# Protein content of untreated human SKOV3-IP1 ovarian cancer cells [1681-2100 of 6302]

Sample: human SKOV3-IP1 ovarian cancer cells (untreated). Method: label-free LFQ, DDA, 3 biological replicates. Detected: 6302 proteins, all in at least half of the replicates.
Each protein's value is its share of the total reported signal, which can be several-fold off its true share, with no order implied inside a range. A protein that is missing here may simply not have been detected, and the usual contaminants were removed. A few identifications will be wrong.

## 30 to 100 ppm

| symbol | protein |
| --- | --- |
| AARSD1 | Alanyl-tRNA editing protein Aarsd1 |
| AATF | Protein AATF |
| ABHD10 | Palmitoyl-protein thioesterase ABHD10, mitochondrial |
| ACBD3 | Golgi resident protein GCP60 |
| ACOX1 | Peroxisomal acyl-coenzyme A oxidase 1 |
| ACSL1 | Long-chain-fatty-acid--CoA ligase 1 |
| ADD1 | Alpha-adducin |
| ADD3 | Gamma-adducin |
| ADPRS | ADP-ribosylhydrolase ARH3 |
| AGRN | Agrin |
| AIMP2 | Aminoacyl tRNA synthase complex-interacting multifunctional protein 2 |
| AKAP13 | A-kinase anchor protein 13 |
| ANXA8L1 | Annexin A8-like protein 1 |
| APP | Amyloid-beta precursor protein |
| APPL1 | DCC-interacting protein 13-alpha |
| APPL2 | DCC-interacting protein 13-beta |
| ARFGAP2 | ADP-ribosylation factor GTPase-activating protein 2 |
| ARFGAP3 | ADP-ribosylation factor GTPase-activating protein 3 |
| ARGLU1 | Arginine and glutamate-rich protein 1 |
| ARHGEF10 | Rho guanine nucleotide exchange factor 10 |
| ARL3 | ADP-ribosylation factor-like protein 3 |
| ARRB1 | Beta-arrestin-1 |
| ASCC3 | Activating signal cointegrator 1 complex subunit 3 |
| ATL2 | Atlastin-2 |
| ATP5MK | ATP synthase F(0) complex subunit k, mitochondrial |
| ATP6V1E1 | V-type proton ATPase subunit E 1 |
| AXL | Tyrosine-protein kinase receptor UFO |
| BAG2 | BAG family molecular chaperone regulator 2 |
| BAG6 | Large proline-rich protein BAG6 |
| BAZ1B | Tyrosine-protein kinase BAZ1B |
| BCAS2 | Pre-mRNA-splicing factor SPF27 |
| BCAT1 | Branched-chain-amino-acid aminotransferase, cytosolic |
| BCAT2 | Branched-chain-amino-acid aminotransferase, mitochondrial |
| BIRC6 | Dual E2 ubiquitin-conjugating enzyme/E3 ubiquitin-protein ligase BIRC6 |
| BMS1 | Ribosome biogenesis protein BMS1 homolog |
| BOP1 | Ribosome biogenesis protein BOP1 |
| BPNT2 | Golgi-resident adenosine 3',5'-bisphosphate 3'-phosphatase |
| CAP2 | Adenylyl cyclase-associated protein 2 |
| CARS1 | Cysteine--tRNA ligase, cytoplasmic |
| CC2D1A | Coiled-coil and C2 domain-containing protein 1A |
| CCDC134 | Coiled-coil domain-containing protein 134 |
| CCDC22 | Coiled-coil domain-containing protein 22 |
| CCDC40 | Coiled-coil domain-containing protein 40 |
| CCDC50 | Coiled-coil domain-containing protein 50 |
| CCDC93 | Coiled-coil domain-containing protein 93 |
| CDA | Cytidine deaminase |
| CDK2 | Cyclin-dependent kinase 2 |
| CDK5RAP3 | CDK5 regulatory subunit-associated protein 3 |
| CDKN2AIP | CDKN2A-interacting protein |
| CERS2 | Ceramide synthase 2 |
| CHAF1B | Chromatin assembly factor 1 subunit B |
| CHCHD3 | MICOS complex subunit MIC19 |
| CHCHD6 | MICOS complex subunit MIC25 |
| CHMP1A | Charged multivesicular body protein 1a |
| CHMP2A | Charged multivesicular body protein 2a |
| CHMP4A | Charged multivesicular body protein 4a |
| CIRBP | Cold-inducible RNA-binding protein |
| CIT | Citron Rho-interacting kinase |
| CLPP | ATP-dependent Clp protease proteolytic subunit, mitochondrial |
| CLPTM1 | Putative lipid scramblase CLPTM1 |
| CMYA5 | Cardiomyopathy-associated protein 5 |
| COA3 | Cytochrome c oxidase assembly factor 3 homolog, mitochondrial |
| COMMD9 | COMM domain-containing protein 9 |
| COMT | Catechol O-methyltransferase |
| COPG2 | Coatomer subunit gamma-2 |
| COPS8 | COP9 signalosome complex subunit 8 |
| COX7A2 | Cytochrome c oxidase subunit 7A2, mitochondrial |
| CPSF1 | Cleavage and polyadenylation specificity factor subunit 1 |
| CPSF3 | Cleavage and polyadenylation specificity factor subunit 3 |
| CPT1A | Carnitine O-palmitoyltransferase 1, liver isoform |
| CRKL | Crk-like protein |
| CSNK1A1 | Casein kinase I isoform alpha |
| CSRP2 | Cysteine and glycine-rich protein 2 |
| CTNNB1 | Catenin beta-1 |
| CUL1 | Cullin-1 |
| CYB5B | Cytochrome b5 type B |
| CYCS | Cytochrome c |
| CYP51A1 | Lanosterol 14-alpha demethylase |
| DAPK1 | Death-associated protein kinase 1 |
| DAZAP1 | DAZ-associated protein 1 |
| DCK | Deoxycytidine kinase |
| DCTN3 | Dynactin subunit 3 |
| DDRGK1 | DDRGK domain-containing protein 1 |
| DDX47 | Probable ATP-dependent RNA helicase DDX47 |
| DDX50 | ATP-dependent RNA helicase DDX50 |
| DFFA | DNA fragmentation factor subunit alpha |
| DHX16 | Pre-mRNA-splicing factor ATP-dependent RNA helicase DHX16 |
| DHX38 | Pre-mRNA-splicing factor ATP-dependent RNA helicase PRP16 |
| DIS3 | Exosome complex exonuclease RRP44 |
| DNAAF5 | Dynein axonemal assembly factor 5 |
| DNAJA3 | DnaJ homolog subfamily A member 3, mitochondrial |
| DNAJB12 | DnaJ homolog subfamily B member 12 |
| DNAJC10 | DnaJ homolog subfamily C member 10 |
| DNAJC11 | DnaJ homolog subfamily C member 11 |
| DNAJC13 | DnaJ homolog subfamily C member 13 |
| DNPEP | Aspartyl aminopeptidase |
| DNTTIP2 | Deoxynucleotidyltransferase terminal-interacting protein 2 |
| DPM1 | Dolichol-phosphate mannosyltransferase subunit 1 |
| DPY30 | Protein dpy-30 homolog |
| ECHDC1 | Ethylmalonyl-CoA decarboxylase |
| EHBP1L1 | EH domain-binding protein 1-like protein 1 |
| EIF2AK4 | eIF-2-alpha kinase GCN2 |
| EIF2B4 | Translation initiation factor eIF2B subunit delta |
| EIF4G3 | Eukaryotic translation initiation factor 4 gamma 3 |
| ELOVL1 | Very long chain fatty acid elongase 1 |
| EML4 | Echinoderm microtubule-associated protein-like 4 |
| ENO2 | Gamma-enolase |
| ENY2 | Transcription and mRNA export factor ENY2 |
| EPN1 | Epsin-1 |
| ERAL1 | GTPase Era, mitochondrial |
| ERGIC2 | Endoplasmic reticulum-Golgi intermediate compartment protein 2 |
| ESYT2 | Extended synaptotagmin-2 |
| EXOC7 | Exocyst complex component 7 |
| F11R | Junctional adhesion molecule A |
| FAF2 | FAS-associated factor 2 |
| FAHD2A/FAHD2B | Oxaloacetate tautomerase FAHD2A, mitochondrial |
| FAM50A | Protein FAM50A |
| FDFT1 | Squalene synthase |
| FHL1 | Four and a half LIM domains protein 1 |
| FKBP9 | Peptidyl-prolyl cis-trans isomerase FKBP9 |
| FMNL2 | Formin-like protein 2 |
| FMR1 | Fragile X messenger ribonucleoprotein 1 |
| FOLR1 | Folate receptor alpha |
| GAPVD1 | GTPase-activating protein and VPS9 domain-containing protein 1 |
| GATAD2B | Transcriptional repressor p66-beta |
| GATD3 | Glutamine amidotransferase-like class 1 domain-containing protein 3, mitochondrial |
| GBA1 | Lysosomal acid glucosylceramidase |
| GCLM | Glutamate--cysteine ligase regulatory subunit |
| GMPPB | Mannose-1-phosphate guanylyltransferase catalytic subunit beta |
| GNA13 | Guanine nucleotide-binding protein subunit alpha-13 |
| GNAI2 | Guanine nucleotide-binding protein G(i) subunit alpha-2 |
| GNS | N-acetylglucosamine-6-sulfatase |
| GOLIM4 | Golgi integral membrane protein 4 |
| GPS1 | COP9 signalosome complex subunit 1 |
| GRN | Progranulin |
| GSTK1 | Glutathione S-transferase kappa 1 |
| GTF3C5 | General transcription factor 3C polypeptide 5 |
| GULP1 | PTB domain-containing engulfment adapter protein 1 |
| GYG1 | Glycogenin-1 |
| H1-3 | Histone H1.3 |
| H2AC21 | Histone H2A type 2-B |
| HAT1 | Histone acetyltransferase type B catalytic subunit |
| HDAC1 | Histone deacetylase 1 |
| HDHD5 | Haloacid dehalogenase-like hydrolase domain-containing 5 |
| HEBP2 | Heme-binding protein 2 |
| HECTD1 | E3 ubiquitin-protein ligase HECTD1 |
| HERC4 | Probable E3 ubiquitin-protein ligase HERC4 |
| HERC5 | E3 ISG15--protein ligase HERC5 |
| HIBADH | 3-hydroxyisobutyrate dehydrogenase, mitochondrial |
| HIBCH | 3-hydroxyisobutyryl-CoA hydrolase, mitochondrial |
| HLTF | Helicase-like transcription factor |
| HMGCL | Hydroxymethylglutaryl-CoA lyase, mitochondrial |
| HMGN1 | Non-histone chromosomal protein HMG-14 |
| HNRNPH2 | Heterogeneous nuclear ribonucleoprotein H2 |
| HNRNPLL | Heterogeneous nuclear ribonucleoprotein L-like |
| HOOK3 | Protein Hook homolog 3 |
| IDI1 | Isopentenyl-diphosphate Delta-isomerase 1 |
| IFITM3 | Interferon-induced transmembrane protein 3 |
| IFT25 | Intraflagellar transport protein 25 homolog |
| IMPA2 | Inositol monophosphatase 2 |
| INPPL1 | Phosphatidylinositol 3,4,5-trisphosphate 5-phosphatase 2 |
| ISG15 | Ubiquitin-like protein ISG15 |
| ITGB2 | Integrin beta-2 |
| IWS1 | Protein IWS1 homolog |
| KANSL1 | KAT8 regulatory NSL complex subunit 1 |
| KDM1A | Lysine-specific histone demethylase 1A |
| KIF23 | Kinesin-like protein KIF23 |
| KIF2C | Kinesin-like protein KIF2C |
| KIFBP | KIF-binding protein |
| KNTC1 | Kinetochore-associated protein 1 |
| LACTB2 | Endoribonuclease LACTB2 |
| LAMA3 | Laminin subunit alpha-3 |
| LANCL1 | Glutathione S-transferase LANCL1 |
| LEMD2 | LEM domain-containing protein 2 |
| LEMD3 | Inner nuclear membrane protein Man1 |
| LRBA | Lipopolysaccharide-responsive and beige-like anchor protein |
| LSM5 | U6 snRNA-associated Sm-like protein LSm5 |
| LUC7L3 | Luc7-like protein 3 |
| MAP1S | Microtubule-associated protein 1S |
| MAP4K4 | Mitogen-activated protein kinase kinase kinase kinase 4 |
| MAPK14 | Mitogen-activated protein kinase 14 |
| MAPK3 | Mitogen-activated protein kinase 3 |
| MBNL1 | Muscleblind-like protein 1 |
| MCCC2 | Methylcrotonoyl-CoA carboxylase beta chain, mitochondrial |
| MCMBP | Mini-chromosome maintenance complex-binding protein |
| MCRIP1 | Mapk-regulated corepressor-interacting protein 1 |
| MCU | Calcium uniporter protein, mitochondrial |
| MDN1 | Midasin |
| MEAK7 | MTOR-associated protein MEAK7 |
| MFAP1 | Microfibrillar-associated protein 1 |
| MIA3 | Transport and Golgi organization protein 1 homolog |
| MIEN1 | Migration and invasion enhancer 1 |
| MPHOSPH10 | U3 small nucleolar ribonucleoprotein protein MPP10 |
| MRPL1 | Large ribosomal subunit protein uL1m |
| MRPL11 | Large ribosomal subunit protein uL11m |
| MRPL37 | Large ribosomal subunit protein mL37 |
| MRPL45 | Large ribosomal subunit protein mL45 |
| MRPL9 | Large ribosomal subunit protein bL9m |
| MRPS7 | Small ribosomal subunit protein uS7m |
| MT-ATP6 | ATP synthase F(0) complex subunit a |
| MTCL1 | Microtubule cross-linking factor 1 |
| MTOR | Serine/threonine-protein kinase mTOR |
| MTX1 | Metaxin-1 |
| MYLK | Myosin light chain kinase, smooth muscle |
| NAA35 | N-alpha-acetyltransferase 35, NatC auxiliary subunit |
| NAGK | N-acetyl-D-glucosamine kinase |
| NAPRT | Nicotinate phosphoribosyltransferase |
| NCBP1 | Nuclear cap-binding protein subunit 1 |
| NDUFA10 | NADH dehydrogenase [ubiquinone] 1 alpha subcomplex subunit 10, mitochondrial |
| NDUFA8 | NADH dehydrogenase [ubiquinone] 1 alpha subcomplex subunit 8 |
| NDUFAF2 | NADH dehydrogenase [ubiquinone] 1 alpha subcomplex assembly factor 2 |
| NDUFS2 | NADH dehydrogenase [ubiquinone] iron-sulfur protein 2, mitochondrial |
| NDUFV1 | NADH dehydrogenase [ubiquinone] flavoprotein 1, mitochondrial |
| NEMF | Ribosome quality control complex subunit NEMF |
| NHSL3 | NHS-like protein 3 |
| NIPSNAP1 | Protein NipSnap homolog 1 |
| NLE1 | Notchless protein homolog 1 |
| NLRP2 | NACHT, LRR and PYD domains-containing protein 2 |
| NOL11 | Nucleolar protein 11 |
| NOL6 | Nucleolar protein 6 |
| NRBP1 | Nuclear receptor-binding protein |
| NSDHL | Sterol-4-alpha-carboxylate 3-dehydrogenase, decarboxylating |
| NUDCD1 | NudC domain-containing protein 1 |
| NUP188 | Nucleoporin NUP188 |
| NUP35 | Nucleoporin NUP35 |
| NUP37 | Nucleoporin Nup37 |
| NUP62 | Nuclear pore glycoprotein p62 |
| NUSAP1 | Nucleolar and spindle-associated protein 1 |
| NXF1 | Nuclear RNA export factor 1 |
| OPTN | Optineurin |
| OSBPL11 | Oxysterol-binding protein-related protein 11 |
| P4HA2 | Prolyl 4-hydroxylase subunit alpha-2 |
| PACS1 | Phosphofurin acidic cluster sorting protein 1 |
| PAIP1 | Polyadenylate-binding protein-interacting protein 1 |
| PALS1 | Protein PALS1 |
| PANK4 | 4'-phosphopantetheine phosphatase |
| PATL1 | Protein PAT1 homolog 1 |
| PAWR | PRKC apoptosis WT1 regulator protein |
| PBDC1 | Protein PBDC1 |
| PCM1 | Pericentriolar material 1 protein |
| PDCD6 | Programmed cell death protein 6 |
| PDIA5 | Protein disulfide-isomerase A5 |
| PELO | Protein pelota homolog |
| PEX14 | Peroxisomal membrane protein PEX14 |
| PGP | Glycerol-3-phosphate phosphatase |
| PHF6 | PHD finger protein 6 |
| PHIP | PH-interacting protein |
| PIGS | GPI-anchor transamidase component PIGS |
| PIK3C2A | Phosphatidylinositol 4-phosphate 3-kinase C2 domain-containing subunit alpha |
| PIN4 | Peptidyl-prolyl cis-trans isomerase NIMA-interacting 4 |
| PKN2 | Serine/threonine-protein kinase N2 |
| PMPCA | Mitochondrial-processing peptidase subunit alpha |
| PMPCB | Mitochondrial-processing peptidase subunit beta |
| PNPO | Pyridoxine-5'-phosphate oxidase |
| POFUT1 | GDP-fucose protein O-fucosyltransferase 1 |
| POLDIP2 | Polymerase delta-interacting protein 2 |
| POLR2C | DNA-directed RNA polymerase II subunit RPB3 |
| POLR2H | DNA-directed RNA polymerases I, II, and III subunit RPABC3 |
| POLRMT | DNA-directed RNA polymerase, mitochondrial |
| PPFIBP1 | Liprin-beta-1 |
| PPIE | Peptidyl-prolyl cis-trans isomerase E |
| PPIF | Peptidyl-prolyl cis-trans isomerase F, mitochondrial |
| PPIH | Peptidyl-prolyl cis-trans isomerase H |
| PPME1 | Protein phosphatase methylesterase 1 |
| PPP1CC | Serine/threonine-protein phosphatase PP1-gamma catalytic subunit |
| PPP1R10 | Serine/threonine-protein phosphatase 1 regulatory subunit 10 |
| PPP1R2/PPP1R2B | Protein phosphatase inhibitor 2 |
| PPP1R8 | Nuclear inhibitor of protein phosphatase 1 |
| PPP3CA | Protein phosphatase 3 catalytic subunit alpha |
| PPP6C | Serine/threonine-protein phosphatase 6 catalytic subunit |
| PRKAA1 | 5'-AMP-activated protein kinase catalytic subunit alpha-1 |
| PRPF4 | U4/U6 small nuclear ribonucleoprotein Prp4 |
| PRPSAP1 | Phosphoribosyl pyrophosphate synthase-associated protein 1 |
| PRRC1 | Protein PRRC1 |
| PTGES2 | Prostaglandin E synthase 2 |
| PTK2 | Focal adhesion kinase 1 |
| PTPN23 | Tyrosine-protein phosphatase non-receptor type 23 |
| PUM1 | Pumilio homolog 1 |
| PURA | Transcriptional activator protein Pur-alpha |
| PUS7 | Pseudouridylate synthase 7 homolog |
| PWP1 | Periodic tryptophan protein 1 homolog |
| PWP2 | Periodic tryptophan protein 2 homolog |
| QDPR | Dihydropteridine reductase |
| RAB8A | Ras-related protein Rab-8A |
| RAB9A | Ras-related protein Rab-9A |
| RABGAP1 | Rab GTPase-activating protein 1 |
| RAVER1 | Ribonucleoprotein PTB-binding 1 |
| RB1 | Retinoblastoma-associated protein |
| RBM10 | RNA-binding protein 10 |
| RBM12 | RNA-binding protein 12 |
| RBM22 | Pre-mRNA-splicing factor RBM22 |
| RBM26 | RNA-binding protein 26 |
| RBM27 | RNA-binding protein 27 |
| RBM28 | RNA-binding protein 28 |
| RBM47 | RNA-binding protein 47 |
| RBMS2 | RNA-binding motif, single-stranded-interacting protein 2 |
| RCN2 | Reticulocalbin-2 |
| RDH11 | Retinol dehydrogenase 11 |
| RELA | Transcription factor p65 |
| REXO2 | Oligoribonuclease, mitochondrial |
| RHPN2 | Rhophilin-2 |
| RIF1 | Telomere-associated protein RIF1 |
| RIOX2 | Ribosomal oxygenase 2 |
| RIPK1 | Receptor-interacting serine/threonine-protein kinase 1 |
| RNF20 | E3 ubiquitin-protein ligase BRE1A |
| RNF40 | E3 ubiquitin-protein ligase BRE1B |
| RNMT | mRNA cap guanine-N(7) methyltransferase |
| RNPS1 | RNA-binding protein with serine-rich domain 1 |
| RPL26L1 | Ribosomal protein uL24-like |
| RPRD1B | Regulation of nuclear pre-mRNA domain-containing protein 1B |
| RPS6KA3 | Ribosomal protein S6 kinase alpha-3 |
| RRAD | GTP-binding protein RAD |
| RRP1 | Ribosomal RNA processing protein 1 homolog A |
| RRP12 | RRP12-like protein |
| RTF1 | RNA polymerase-associated protein RTF1 homolog |
| RTN3 | Reticulon-3 |
| RUFY1 | RUN and FYVE domain-containing protein 1 |
| SACM1L | Phosphatidylinositol-3-phosphatase SAC1 |
| SAFB2 | Scaffold attachment factor B2 |
| SARS2 | Serine--tRNA ligase, mitochondrial |
| SCAMP3 | Secretory carrier-associated membrane protein 3 |
| SCRIB | Protein scribble homolog |
| SDCBP | Syntenin-1 |
| SEC23B | Protein transport protein Sec23B |
| SEC24B | Protein transport protein Sec24B |
| SEC61B | Protein transport protein Sec61 subunit beta |
| SEPHS1 | Selenide, water dikinase 1 |
| SETD3 | Actin-histidine N-methyltransferase |
| SH3BGRL | Adapter SH3BGRL |
| SH3KBP1 | SH3 domain-containing kinase-binding protein 1 |
| SHMT1 | Serine hydroxymethyltransferase, cytosolic |
| SKIC2 | Superkiller complex protein 2 |
| SKIC3 | Superkiller complex protein 3 |
| SLC4A1AP | Kanadaptin |
| SMARCA4 | SWI/SNF-related matrix-associated actin-dependent regulator of chromatin subfamily A member 4 |
| SMN1 | Survival motor neuron protein |
| SMU1 | WD40 repeat-containing protein SMU1 |
| SNCG | Gamma-synuclein |
| SNRPC | U1 small nuclear ribonucleoprotein C |
| SNX27 | Sorting nexin-27 |
| SPCS2 | Signal peptidase complex subunit 2 |
| SPCS3 | Signal peptidase complex subunit 3 |
| SPIN1 | Spindlin-1 |
| SPTLC2 | Serine palmitoyltransferase 2 |
| SRC | Proto-oncogene tyrosine-protein kinase Src |
| SRGAP1 | SLIT-ROBO Rho GTPase-activating protein 1 |
| SRPK1 | SRSF protein kinase 1 |
| SRPRB | Signal recognition particle receptor subunit beta |
| SRSF10 | Serine/arginine-rich splicing factor 10 |
| SRSF11 | Serine/arginine-rich splicing factor 11 |
| SRSF5 | Serine/arginine-rich splicing factor 5 |
| STAM2 | Signal transducing adapter molecule 2 |
| STAU2 | Double-stranded RNA-binding protein Staufen homolog 2 |
| STK38 | Serine/threonine-protein kinase 38 |
| STK4 | Serine/threonine-protein kinase 4 |
| STRN | Striatin |
| STRN3 | Striatin-3 |
| STX4 | Syntaxin-4 |
| SYNE1 | Nesprin-1 |
| TAPBP | Tapasin |
| TBC1D2 | TBC1 domain family member 2A |
| TFAM | Transcription factor A, mitochondrial |
| TIAL1 | Nucleolysin TIAR |
| TK1 | Thymidine kinase, cytosolic |
| TM9SF2 | Transmembrane 9 superfamily member 2 |
| TM9SF3 | Transmembrane 9 superfamily member 3 |
| TM9SF4 | Transmembrane 9 superfamily member 4 |
| TMED7/TICAM2 | Transmembrane emp24 domain-containing protein 7 |
| TMEM109 | Voltage-gated monoatomic cation channel TMEM109 |
| TMEM33 | Transmembrane protein 33 |
| TOR1AIP2 | Torsin-1A-interacting protein 2 |
| TRAPPC3 | Trafficking protein particle complex subunit 3 |
| TRIM4 | E3 ubiquitin-protein ligase TRIM4 |
| TRIOBP | TRIO and F-actin-binding protein |
| TRIP11 | Thyroid receptor-interacting protein 11 |
| TRMT10C | tRNA methyltransferase 10 homolog C |
| TSNAX | Translin-associated protein X |
| TSPO | Translocator protein |
| TTC1 | Tetratricopeptide repeat protein 1 |
| TUBA1C | Tubulin alpha-1C chain |
| TUBB2A | Tubulin beta-2A chain |
| TUBB8/TUBB8B | Tubulin beta-8 chain |
| TYMS | Thymidylate synthase |
| UAP1 | UDP-N-acetylhexosamine pyrophosphorylase |
| UBA3 | NEDD8-activating enzyme E1 catalytic subunit |
| UBA5 | Ubiquitin-like modifier-activating enzyme 5 |
| UBE2C | Ubiquitin-conjugating enzyme E2 C |
| UBE2O | (E3-independent) E2 ubiquitin-conjugating enzyme |
| UBE2V2 | Ubiquitin-conjugating enzyme E2 variant 2 |
| UBE2Z | Ubiquitin-conjugating enzyme E2 Z |
| UBFD1 | Ubiquitin domain-containing protein UBFD1 |
| UBLCP1 | Ubiquitin-like domain-containing CTD phosphatase 1 |
| UBXN1 | UBX domain-containing protein 1 |
| UFC1 | Ubiquitin-fold modifier-conjugating enzyme 1 |
| UHRF1 | E3 ubiquitin-protein ligase UHRF1 |
| UQCRQ | Cytochrome b-c1 complex subunit 8 |
| USP15 | Ubiquitin carboxyl-terminal hydrolase 15 |
| USP24 | Ubiquitin carboxyl-terminal hydrolase 24 |
| USP8 | Ubiquitin carboxyl-terminal hydrolase 8 |
| UTP15 | U3 small nucleolar RNA-associated protein 15 homolog |
| UTP18 | U3 small nucleolar RNA-associated protein 18 homolog |
| UTP4 | U3 small nucleolar RNA-associated protein 4 homolog |
| VAMP8 | Vesicle-associated membrane protein 8 |
| VPS4A | Vacuolar protein sorting-associated protein 4A |
| VRK1 | Serine/threonine-protein kinase VRK1 |
| WASF2 | Actin-binding protein WASF2 |
| WBP11 | WW domain-binding protein 11 |
| WDR3 | WD repeat-containing protein 3 |
| WDR33 | pre-mRNA 3' end processing protein WDR33 |
| WDR5 | WD repeat-containing protein 5 |
| WRN | Bifunctional 3'-5' exonuclease/ATP-dependent helicase WRN |
| XAB2 | Pre-mRNA-splicing factor SYF1 |
| XPOT | Exportin-T |
| XRCC1 | DNA repair protein XRCC1 |
| YBX3 | Y-box-binding protein 3 |
| YME1L1 | ATP-dependent zinc metalloprotease YME1L1 |
| YTHDC2 | 3'-5' RNA helicase YTHDC2 |
| ZCCHC8 | Zinc finger CCHC domain-containing protein 8 |
| ZMPSTE24 | CAAX prenyl protease 1 homolog |
| ZW10 | Centromere/kinetochore protein zw10 homolog |